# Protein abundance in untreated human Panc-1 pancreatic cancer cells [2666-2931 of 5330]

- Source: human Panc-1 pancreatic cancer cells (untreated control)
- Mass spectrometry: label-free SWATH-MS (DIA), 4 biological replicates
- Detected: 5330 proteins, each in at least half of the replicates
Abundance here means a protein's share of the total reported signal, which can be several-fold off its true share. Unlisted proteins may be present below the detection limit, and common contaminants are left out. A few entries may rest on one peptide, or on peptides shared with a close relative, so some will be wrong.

rank,gene,protein,amount (ppm)
2666,EVPL,Envoplakin,35
2667,SLC7A1,High affinity cationic amino acid transporter 1,35
2668,MTG1,Mitochondrial ribosome-associated GTPase 1,35
2669,THYN1,Thymocyte nuclear protein 1,35
2670,YTHDF2,YTH domain-containing family protein 2,35
2671,MSRB3,Methionine-R-sulfoxide reductase B3,35
2672,RAB31,Ras-related protein Rab-31,35
2673,STRN3,Striatin-3,35
2674,ACSF2,"Medium-chain acyl-CoA ligase ACSF2, mitochondrial",35
2675,CLCN7,H(+)/Cl(-) exchange transporter 7,35
2676,PSMG3,Proteasome assembly chaperone 3,35
2677,TFB1M,"Dimethyladenosine transferase 1, mitochondrial",35
2678,STAM,Signal transducing adapter molecule 1,35
2679,MGAT2,"Alpha-1,6-mannosyl-glycoprotein 2-beta-N-acetylglucosaminyltransferase",35
2680,ALG11,"GDP-Man:Man(3)GlcNAc(2)-PP-Dol alpha-1,2-mannosyltransferase",35
2681,ROCK1,Rho-associated protein kinase 1,35
2682,GTF2A1,Transcription initiation factor IIA subunit 1,34
2683,HIKESHI,Protein Hikeshi,34
2684,OTUD6B,Deubiquitinase OTUD6B,34
2685,MICAL1,[F-actin]-monooxygenase MICAL1,34
2686,DTNBP1,Dysbindin,34
2687,UTP15,U3 small nucleolar RNA-associated protein 15 homolog,34
2688,MRPL48,Large ribosomal subunit protein mL48,34
2689,HCCS,Holocytochrome c-type synthase,34
2690,DHX16,Pre-mRNA-splicing factor ATP-dependent RNA helicase DHX16,34
2691,OSBPL10,Oxysterol-binding protein-related protein 10,34
2692,CMTR1,Cap-specific mRNA (nucleoside-2'-O-)-methyltransferase 1,34
2693,ACAP1,"Arf-GAP with coiled-coil, ANK repeat and PH domain-containing protein 1",34
2694,B3GAT3,Galactosylgalactosylxylosylprotein 3-beta-glucuronosyltransferase 3,34
2695,ARFGAP3,ADP-ribosylation factor GTPase-activating protein 3,34
2696,CALCOCO2,Calcium-binding and coiled-coil domain-containing protein 2,34
2697,ALDH1A3,Retinaldehyde dehydrogenase 3,34
2698,TOM1L1,TOM1-like protein 1,34
2699,SEPTIN1,Septin-1,34
2700,SMARCA1,SWI/SNF-related matrix-associated actin-dependent regulator of chromatin subfamily A member 1,34
2701,TYMP,Thymidine phosphorylase,34
2702,POLR2E,"DNA-directed RNA polymerases I, II, and III subunit RPABC1",34
2703,ARMC6,Armadillo repeat-containing protein 6,34
2704,TRMT1,tRNA (guanine(26)-N(2))-dimethyltransferase,34
2705,SEC24B,Protein transport protein Sec24B,34
2706,ZNF195,Zinc finger protein 195,34
2707,OAS3,2'-5'-oligoadenylate synthase 3,34
2708,GPX7,Glutathione peroxidase 7,34
2709,METTL5,rRNA N(6)-adenosine-methyltransferase METTL5,34
2710,WDR46,WD repeat-containing protein 46,34
2711,PEF1,Peflin,34
2712,OSBPL9,Oxysterol-binding protein-related protein 9,34
2713,NDUFB9,NADH dehydrogenase [ubiquinone] 1 beta subcomplex subunit 9,34
2714,ARMC8,Armadillo repeat-containing protein 8,34
2715,UACA,Uveal autoantigen with coiled-coil domains and ankyrin repeats,34
2716,PHF5A,PHD finger-like domain-containing protein 5A,34
2717,RAB35,Ras-related protein Rab-35,34
2718,UQCC2,Ubiquinol-cytochrome c reductase complex assembly factor 2,34
2719,TRAPPC4,Trafficking protein particle complex subunit 4,34
2720,MPI,Mannose-6-phosphate isomerase,34
2721,EPS15L1,Epidermal growth factor receptor substrate 15-like 1,34
2722,MAFG,Transcription factor MafG,34
2723,POP7,Ribonuclease P protein subunit p20,34
2724,SGPP1,Sphingosine-1-phosphate phosphatase 1,34
2725,AQR,RNA helicase aquarius,34
2726,PRPF38A,Pre-mRNA-splicing factor 38A,34
2727,HMGN2,Non-histone chromosomal protein HMG-17,34
2728,ACTR10,Actin-related protein 10,34
2729,SLTM,SAFB-like transcription modulator,34
2730,STXBP2,Syntaxin-binding protein 2,34
2731,WDR41,WD repeat-containing protein 41,34
2732,AKT1S1,Proline-rich AKT1 substrate 1,34
2733,KIF22,Kinesin-like protein KIF22,34
2734,RAD1,Cell cycle checkpoint protein RAD1,34
2735,TP53,Cellular tumor antigen p53,33
2736,SIN3A,Paired amphipathic helix protein Sin3a,33
2737,NUDT19,Acyl-coenzyme A diphosphatase NUDT19,33
2738,DCAF13,DDB1- and CUL4-associated factor 13,33
2739,GLRX,Glutaredoxin-1,33
2740,MFN1,Mitofusin-1,33
2741,DDX24,ATP-dependent RNA helicase DDX24,33
2742,RIDA,2-iminobutanoate/2-iminopropanoate deaminase,33
2743,PRP4K,Serine/threonine-protein kinase PRP4 homolog,33
2744,PDZRN3,E3 ubiquitin-protein ligase PDZRN3,33
2745,ZNHIT6,Box C/D snoRNA protein 1,33
2746,MED10,Mediator of RNA polymerase II transcription subunit 10,33
2747,RSL24D1,Probable ribosome biogenesis protein RLP24,33
2748,PDS5B,Sister chromatid cohesion protein PDS5 homolog B,33
2749,CCZ1B,Vacuolar fusion protein CCZ1 homolog B,33
2750,FNDC3B,Fibronectin type III domain-containing protein 3B,33
2751,HYPK,Huntingtin-interacting protein K,33
2752,AAGAB,Alpha- and gamma-adaptin-binding protein p34,33
2753,RBBP9,Serine hydrolase RBBP9,33
2754,GALE,UDP-glucose 4-epimerase,33
2755,TP53RK,EKC/KEOPS complex subunit TP53RK,33
2756,DTD1,D-aminoacyl-tRNA deacylase 1,33
2757,ANKHD1,Ankyrin repeat and KH domain-containing protein 1,33
2758,SNX27,Sorting nexin-27,33
2759,SRCIN1,SRC kinase signaling inhibitor 1,33
2760,RABL6,Rab-like protein 6,33
2761,TRAPPC5,Trafficking protein particle complex subunit 5,33
2762,ELMO2,Engulfment and cell motility protein 2,33
2763,CYB5A,Cytochrome b5,33
2764,AFF4,AF4/FMR2 family member 4,33
2765,KYAT3,Kynurenine--oxoglutarate transaminase 3,33
2766,HSPA14,Heat shock 70 kDa protein 14,33
2767,RNF7,RING-box protein 2,33
2768,MRPS15,Small ribosomal subunit protein uS15m,33
2769,NUP62,Nuclear pore glycoprotein p62,33
2770,PCK2,"Phosphoenolpyruvate carboxykinase [GTP], mitochondrial",33
2771,ELP3,Elongator complex protein 3,33
2772,RPP30,Ribonuclease P protein subunit p30,33
2773,MRPL50,Large ribosomal subunit protein mL50,33
2774,GEMIN5,Gem-associated protein 5,33
2775,GTF2H2,General transcription factor IIH subunit 2,33
2776,UBE2G1,Ubiquitin-conjugating enzyme E2 G1,33
2777,ARMCX3,Armadillo repeat-containing X-linked protein 3,33
2778,GBE1,"1,4-alpha-glucan-branching enzyme",33
2779,LRRFIP1,Leucine-rich repeat flightless-interacting protein 1,33
2780,EMC8,ER membrane protein complex subunit 8,33
2781,TSNAX,Translin-associated protein X,33
2782,CLCN3,H(+)/Cl(-) exchange transporter 3,33
2783,RAP1GDS1,Rap1 GTPase-GDP dissociation stimulator 1,33
2784,RFC3,Replication factor C subunit 3,33
2785,STARD3NL,STARD3 N-terminal-like protein,33
2786,MIEN1,Migration and invasion enhancer 1,32
2787,NOSIP,Nitric oxide synthase-interacting protein,32
2788,ZC3H11A,Zinc finger CCCH domain-containing protein 11A,32
2789,RHBDD2,Rhomboid domain-containing protein 2,32
2790,AKT1,RAC-alpha serine/threonine-protein kinase,32
2791,KCTD5,BTB/POZ domain-containing protein KCTD5,32
2792,ARRB1,Beta-arrestin-1,32
2793,DNAJB6,DnaJ homolog subfamily B member 6,32
2794,CGAS,Cyclic GMP-AMP synthase,32
2795,MRPL27,Large ribosomal subunit protein bL27m,32
2796,GSPT2,Eukaryotic peptide chain release factor GTP-binding subunit ERF3B,32
2797,FUCA1,Tissue alpha-L-fucosidase,32
2798,SIRT3,"NAD-dependent protein deacetylase sirtuin-3, mitochondrial",32
2799,KNSTRN,Small kinetochore-associated protein,32
2800,ALG5,Dolichyl-phosphate beta-glucosyltransferase,32
2801,DDI2,Protein DDI1 homolog 2,32
2802,SMAP,Small acidic protein,32
2803,HIBCH,"3-hydroxyisobutyryl-CoA hydrolase, mitochondrial",32
2804,DESI1,Desumoylating isopeptidase 1,32
2805,SNAP29,Synaptosomal-associated protein 29,32
2806,CYSTM1,Cysteine-rich and transmembrane domain-containing protein 1,32
2807,AGL,Glycogen debranching enzyme,32
2808,RCN2,Reticulocalbin-2,32
2809,HIBADH,"3-hydroxyisobutyrate dehydrogenase, mitochondrial",32
2810,HMGCL,"Hydroxymethylglutaryl-CoA lyase, mitochondrial",32
2811,GTF3C3,General transcription factor 3C polypeptide 3,32
2812,TFCP2,Alpha-globin transcription factor CP2,32
2813,SLC39A14,Metal cation symporter ZIP14,32
2814,NDUFS6,"NADH dehydrogenase [ubiquinone] iron-sulfur protein 6, mitochondrial",32
2815,HARS2,"Histidine--tRNA ligase, mitochondrial",32
2816,SPRY4,Protein sprouty homolog 4,32
2817,IGF1R,Insulin-like growth factor 1 receptor,32
2818,ITPR3,"Inositol 1,4,5-trisphosphate-gated calcium channel ITPR3",32
2819,LSM12,Protein LSM12,32
2820,EXOSC7,Exosome complex component RRP42,32
2821,SH3GL1,Endophilin-A2,32
2822,STEAP3,Metalloreductase STEAP3,32
2823,SEMA4B,Semaphorin-4B,32
2824,SPCS1,Signal peptidase complex subunit 1,32
2825,CDK7,Cyclin-dependent kinase 7,32
2826,RBM28,RNA-binding protein 28,32
2827,B4GALT7,"Beta-1,4-galactosyltransferase 7",32
2828,MAP7D1,MAP7 domain-containing protein 1,32
2829,PAWR,PRKC apoptosis WT1 regulator protein,32
2830,MAPRE3,Microtubule-associated protein RP/EB family member 3,32
2831,PPP2R2A,Serine/threonine-protein phosphatase 2A 55 kDa regulatory subunit B alpha isoform,32
2832,AMPD2,AMP deaminase 2,31
2833,LSM14B,Protein LSM14 homolog B,31
2834,ITPRID2,Protein ITPRID2,31
2835,GALK2,N-acetylgalactosamine kinase,31
2836,RRAGA,Ras-related GTP-binding protein A,31
2837,PIK3R4,Phosphoinositide 3-kinase regulatory subunit 4,31
2838,PRKRA,Interferon-inducible double-stranded RNA-dependent protein kinase activator A,31
2839,FGF2,Fibroblast growth factor 2,31
2840,PPM1F,Protein phosphatase 1F,31
2841,TEX264,Testis-expressed protein 264,31
2842,CCDC47,PAT complex subunit CCDC47,31
2843,HSBP1,Heat shock factor-binding protein 1,31
2844,DNTTIP2,Deoxynucleotidyltransferase terminal-interacting protein 2,31
2845,FERMT2,Fermitin family homolog 2,31
2846,SCD5,Stearoyl-CoA desaturase 5,31
2847,EED,Polycomb protein EED,31
2848,VPS35L,VPS35 endosomal protein-sorting factor-like,31
2849,MRPL45,Large ribosomal subunit protein mL45,31
2850,DOHH,Deoxyhypusine hydroxylase,31
2851,CTR9,RNA polymerase-associated protein CTR9 homolog,31
2852,MEST,Mesoderm-specific transcript homolog protein,31
2853,ERMP1,Endoplasmic reticulum metallopeptidase 1,31
2854,MRPS14,Small ribosomal subunit protein uS14m,31
2855,YTHDC1,YTH domain-containing protein 1,31
2856,PRRC2C,Protein PRRC2C,31
2857,TIMM10B,Mitochondrial import inner membrane translocase subunit Tim10 B,31
2858,MRPS31,Small ribosomal subunit protein mS31,31
2859,IDH3G,"Isocitrate dehydrogenase [NAD] subunit gamma, mitochondrial",31
2860,MAGT1,Dolichyl-diphosphooligosaccharide--protein glycosyltransferase subunit MAGT1,31
2861,DDX20,Probable ATP-dependent RNA helicase DDX20,31
2862,DAXX,Death domain-associated protein 6,31
2863,CTSC,Dipeptidyl peptidase 1,31
2864,PALS2,Protein PALS2,31
2865,ARHGEF7,Rho guanine nucleotide exchange factor 7,31
2866,UQCC6,Ubiquinol-cytochrome c reductase complex assembly factor 6,31
2867,CEBPZ,CCAAT/enhancer-binding protein zeta,31
2868,ERLEC1,Endoplasmic reticulum lectin 1,31
2869,MRPS25,Small ribosomal subunit protein mS25,31
2870,WDHD1,WD repeat and HMG-box DNA-binding protein 1,31
2871,TNPO2,Transportin-2,31
2872,SLC2A1,"Solute carrier family 2, facilitated glucose transporter member 1",31
2873,MMTAG2,Multiple myeloma tumor-associated protein 2,31
2874,FLOT2,Flotillin-2,31
2875,BPNT2,"Golgi-resident adenosine 3',5'-bisphosphate 3'-phosphatase",31
2876,DOCK7,Dedicator of cytokinesis protein 7,31
2877,SOAT1,Sterol O-acyltransferase 1,31
2878,PTP4A2,Protein tyrosine phosphatase type IVA 2,31
2879,SIRT2,NAD-dependent protein deacetylase sirtuin-2,31
2880,GOLPH3,Golgi phosphoprotein 3,31
2881,LRPAP1,Alpha-2-macroglobulin receptor-associated protein,31
2882,MRI1,Methylthioribose-1-phosphate isomerase,30
2883,DPF2,Zinc finger protein ubi-d4,30
2884,PPP1R10,Serine/threonine-protein phosphatase 1 regulatory subunit 10,30
2885,AAMP,Angio-associated migratory cell protein,30
2886,IFI35,Interferon-induced 35 kDa protein,30
2887,BCS1L,Mitochondrial chaperone BCS1,30
2888,RCE1,CAAX prenyl protease 2,30
2889,NAGA,Alpha-N-acetylgalactosaminidase,30
2890,ALDH5A1,"Succinate-semialdehyde dehydrogenase, mitochondrial",30
2891,YBX3,Y-box-binding protein 3,30
2892,GRK2,Beta-adrenergic receptor kinase 1,30
2893,MGMT,Methylated-DNA--protein-cysteine methyltransferase,30
2894,RAP2B,Ras-related protein Rap-2b,30
2895,AFDN,Afadin,30
2896,AP1S2,AP-1 complex subunit sigma-2,30
2897,RAPH1,Ras-associated and pleckstrin homology domains-containing protein 1,30
2898,SCARA5,Scavenger receptor class A member 5,30
2899,SHC1,SHC-transforming protein 1,30
2900,HMOX2,Heme oxygenase 2,30
2901,CHCHD1,Small ribosomal subunit protein mS37,30
2902,MAPK14,Mitogen-activated protein kinase 14,30
2903,BCAR1,Breast cancer anti-estrogen resistance protein 1,30
2904,TJP1,Tight junction protein 1,30
2905,TBL2,Transducin beta-like protein 2,30
2906,COMMD9,COMM domain-containing protein 9,30
2907,NDUFS4,"NADH dehydrogenase [ubiquinone] iron-sulfur protein 4, mitochondrial",30
2908,S100A13,Protein S100-A13,30
2909,ACOX3,Peroxisomal acyl-coenzyme A oxidase 3,30
2910,TMED2,Transmembrane emp24 domain-containing protein 2,30
2911,CHMP7,Charged multivesicular body protein 7,30
2912,MALSU1,Mitochondrial assembly of ribosomal large subunit protein 1,30
2913,RIGI,Antiviral innate immune response receptor RIG-I,30
2914,NRBP1,Nuclear receptor-binding protein,30
2915,LCLAT1,Lysocardiolipin acyltransferase 1,30
2916,COPS7A,COP9 signalosome complex subunit 7a,30
2917,MRPL22,Large ribosomal subunit protein uL22m,30
2918,FAM83D,Protein FAM83D,30
2919,HDHD5,Haloacid dehalogenase-like hydrolase domain-containing 5,30
2920,ASPSCR1,Tether containing UBX domain for GLUT4,30
2921,MTCH1,Mitochondrial carrier homolog 1,30
2922,CTDP1,RNA polymerase II subunit A C-terminal domain phosphatase,30
2923,SPRYD4,SPRY domain-containing protein 4,30
2924,WASH3P,Putative WAS protein family homolog 3,30
2925,RABEP2,Rab GTPase-binding effector protein 2,30
2926,ENDOD1,Endonuclease domain-containing 1 protein,30
2927,WRNIP1,ATPase WRNIP1,30
2928,PPP4C,Serine/threonine-protein phosphatase 4 catalytic subunit,30
2929,GUK1,Guanylate kinase,30
2930,PPP1R2,Protein phosphatase inhibitor 2,30
2931,HSPB8,Heat shock protein beta-8,30